Dimethylaminoethanol

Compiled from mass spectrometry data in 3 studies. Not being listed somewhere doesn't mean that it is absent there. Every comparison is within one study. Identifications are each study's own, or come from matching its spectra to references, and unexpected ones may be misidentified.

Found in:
latex (Hevea brasiliensis) | 1 study
T cells (Homo sapiens) | 1 study
liver (Mus musculus) | 1 study